cysK – Cysteine synthase in Rhizobium favelukesii

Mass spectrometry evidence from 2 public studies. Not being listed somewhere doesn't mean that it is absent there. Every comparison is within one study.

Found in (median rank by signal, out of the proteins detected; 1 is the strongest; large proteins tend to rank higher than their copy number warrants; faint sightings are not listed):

  cultured cells | #250 of 3300 (1 study)

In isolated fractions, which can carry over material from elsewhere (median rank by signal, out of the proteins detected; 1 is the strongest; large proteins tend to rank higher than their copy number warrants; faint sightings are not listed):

  cultured cells, cytosol | #210 of 1800 (1 study)
  cultured cells, membranes | #560 of 2800 (1 study)